gar1 (H/ACA ribonucleoprotein complex subunit 1) in Danio rerio

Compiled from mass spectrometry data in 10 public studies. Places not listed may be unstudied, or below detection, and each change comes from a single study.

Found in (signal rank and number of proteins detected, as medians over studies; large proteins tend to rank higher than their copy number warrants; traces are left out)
liver  #700 of 5200 (1 study)
brain  #330 of 800 (1 study)
larval trunk  #990 of 5700 (1 study)
retina  #520 of 1300 (1 study)
larva  #1100 of 3700 (2 studies, 720 to 1600)
PAC2 cells  #1500 of 6400 (1 study)
embryo  #2100 of 7700 (1 study)
sperm  #2900 of 4700 (1 study)
ventricle  #3400 of 5000 (1 study)